## Mus musculus Phykpl (5-phosphohydroxy-L-lysine phospho-lyase)

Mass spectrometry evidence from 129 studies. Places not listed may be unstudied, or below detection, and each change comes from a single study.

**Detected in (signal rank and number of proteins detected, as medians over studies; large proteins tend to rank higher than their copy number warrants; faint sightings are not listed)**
- nucleus pulposus — #960 of 4300 (1 study)
- soleus muscle — #1200 of 4800 (5 studies, 790 to 2100)
- muscle-tendon junction — #1300 of 3400 (1 study)
- tibialis anterior muscle — #1000 of 2000 (3 studies, 550 to 1700)
- gastrocnemius muscle — #1700 of 3800 (4 studies, 1400 to 2200)
- rectus femoris muscle — #1500 of 2700 (1 study)
- skeletal muscle — #1700 of 3700 (11 studies, middle half 1300 to 1900)
- diaphragm — #2400 of 6100 (1 study)
- lung fibroblasts — #2600 of 7100 (1 study)
- mini-oocytes — #2400 of 6000 (1 study)
- MIN6 cells — #2900 of 8300 (1 study)
- quadriceps muscle — #2200 of 4700 (2 studies, 2000 to 2400)
- muscle — #2000 of 3500 (1 study)
- tendon — #2300 of 3600 (1 study)
- gonadal adipose tissue — #3000 of 6400 (1 study)
- full-grown oocytes — #2500 of 4200 (1 study)
- B cells — #3200 of 6800 (2 studies, 3100 to 3300)
- spermatocytes — #3400 of 7000 (1 study)
- Hepa 1-6 cells — #3600 of 7800 (1 study)
- pancreatic islets — #3400 of 7200 (4 studies, 2700 to 4200)
- pancreas — #3400 of 7000 (3 studies, 270 to 3600)
- MII oocytes — #3000 of 5200 (2 studies, 2500 to 3500)
- cerebellum — #3300 of 6300 (2 studies, 3200 to 3400)
- T-cell blasts — #2800 of 4100 (1 study)
- heart — #3300 of 5500 (7 studies, 2200 to 3800)
- BV-2 cells — #3700 of 7100 (2 studies, 3200 to 4200)
- late 2-cell embryo — #3200 of 5200 (2 studies, 2900 to 3500)
- left ventricle — #3200 of 5100 (2 studies, 3100 to 3200)
- subcutaneous white adipose tissue — #3500 of 6100 (3 studies, 3200 to 5000)
- liver — #3400 of 5900 (36 studies, middle half 2800 to 3900)
- right ventricle — #3200 of 5000 (2 studies, 3100 to 3300)
- subcutaneous adipose tissue — #3600 of 6200 (2 studies, 2200 to 5000)
- brown adipose tissue — #3600 of 6000 (4 studies, 2900 to 5100)
- right atrium — #3500 of 5500 (1 study)
- spleen B cells — #3700 of 5900 (2 studies, 3600 to 3800)
- small intestine — #3800 of 6000 (2 studies, 3500 to 4000)
- brain endothelial cells — #4100 of 7200 (1 study)
- left atrium — #3600 of 5500 (1 study)
- immortalized bone marrow-derived macrophages — #3500 of 5100 (1 study)
- microglia — #3800 of 6200 (1 study)
- activated B cells — #4400 of 7800 (2 studies, 4000 to 4800)
- kidney — #4100 of 6700 (11 studies, middle half 3800 to 4500)
- primary myoblasts — #3900 of 6000 (1 study)
- glomeruli — #5000 of 9700 (1 study)
- large intestine — #4300 of 7300 (1 study)
- brain — #4400 of 7500 (2 studies, 3800 to 5000)
- lung — #4600 of 8000 (4 studies, 2800 to 6200)
- retina — #4600 of 7700 (1 study)
- podocytes — #4600 of 7400 (1 study)
- bone marrow — #4700 of 7600 (2 studies, 3900 to 5400)
- spleen — #4900 of 8500 (4 studies, 4100 to 5700)
- CD8+ T cells — #4600 of 7100 (3 studies, 4400 to 5400)
- adipose tissue — #4500 of 6500 (1 study)
- peritoneal macrophages — #4600 of 6800 (1 study)
- round spermatids — #4700 of 7000 (1 study)
- visceral adipose tissue — #5200 of 8700 (1 study)
- embryonic fibroblasts — #5000 of 7800 (4 studies, 2500 to 6000)
- NIH-3T3 cells — #4600 of 6800 (1 study)
- testis — #5500 of 9500 (2 studies, 4800 to 6200)
- Th2 cells — #4800 of 7200 (2 studies, 4700 to 4900)
- stomach — #4800 of 7100 (1 study)
- thoracic aorta — #5100 of 7900 (1 study)
- ovary — #5500 of 7900 (1 study)

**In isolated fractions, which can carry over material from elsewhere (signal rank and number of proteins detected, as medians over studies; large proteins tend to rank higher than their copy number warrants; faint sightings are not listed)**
- bone marrow, cytoplasm — #980 of 7300 (1 study)

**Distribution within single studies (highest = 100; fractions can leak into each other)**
- BV-2 cells 100, microglia 25, cultured microglia 14
- skeletal muscle 100, heart 20, gonadal adipose tissue 19, subcutaneous white adipose tissue 16, down to stomach 9

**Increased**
- TLR9 ligand added vs none, in wild-type B cells stimulated with anti-IgM and anti-CD40 — splenic CD23+ B cells from mice, purified and stimulated in vitro — 1.5× (n=4)
- TLR9 ligand added vs none, in Rock1 knockout B cells stimulated with anti-IgM and anti-CD40 — splenic CD23+ B cells from mice, purified and stimulated in vitro — 1.7× (n=4)
- SGC-0946 vs DMSO — mouse CD8 T cells activated and expanded in culture for 8 days — 2.1× (n=4)
- liver-specific Lonp1 knockout vs wild type — liver of mice — 2× (n=3)
- Ndufs4 knockout vs non-targeting control — allograft tumors of mouse melanoma cells grown in C57BL/6 mice — 1.6× (n=4)
- 14-week-old vs 4-week-old females — sciatic nerve of C57BL/6J mice — 1.7× (n=3)

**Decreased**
- LPS + IL-4 stimulation vs naive — primary B cells from mouse lymph nodes, activated in culture — 8.2× (n=3)
- activated vs naive — primary B cells from mouse lymph nodes — 1.6× (n=3)
- LPS and IL-4 (24 h) vs naive — CD19+ B cells sorted from lymph nodes of adult C57BL/6 mice — 1.5× (n=3)
- anti-CD40 + IL-4 (40 h) vs naive — B cells purified from lymph nodes of adult C57BL/6 mice — 5.6× (n=3)
- anti-IgM + anti-CD40 (40 h) vs naive — B cells purified from lymph nodes of adult C57BL/6 mice — 2.4× (n=3)
- anti-IgM + anti-CD40 + IL-4 (40 h) vs naive — B cells purified from lymph nodes of adult C57BL/6 mice — 3.2× (n=3)
- anti-IgM + IL-4 (40 h) vs naive — B cells purified from lymph nodes of adult C57BL/6 mice — 5.7× (n=3)
- T-cadherin siRNA vs control siRNA — C2C12 mouse myotubes — 1.8× (n=4)
- CD3/CD28 stimulation for 48 h vs not stimulated, Foxk1 knockout — CD8+ T cells from wild-type mice — 2× (n=4)
- CYLD-deficient vs wild-type, day 4 of reprogramming — mouse embryonic fibroblasts and early iPSC colonies during reprogramming with Yamanaka factors — 3.1× (n=3)
- Elp3 knockout vs control, both DMSO — mouse EPP2 pancreatic cancer cells with doxycycline-induced Cas9 — 1.5× (n=5)
- Slc6a6 (TauT) knockout vs wild type — Lin-negative leukemia stem cells sorted from spleens of leukemic mice — 1.6× (n=5)
- hepatocyte Tsc1 knockout vs wild type — livers of adult female mice after 24 h fasting — 1.7× (n=4)
- hepatocyte Tsc1 knockout with RagA GTP vs wild type — livers of adult female mice after 24 h fasting — 1.7× (n=4)
- tirapazamine-resistant subline (kept in 5 µM tirapazamine) vs parental line — mouse MH22a hepatoma cells — 1.5× (n=3)
- overfeeding-induced obesity vs ad libitum obesity — conditioned medium from ex vivo cultured perigonadal adipose tissue of adult male C57BL/6J mice — 1.7× (n=5)

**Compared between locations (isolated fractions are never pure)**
- dorsal spinal cord vs dorsal root ganglia — Mus musculus — 4× lower (n=6)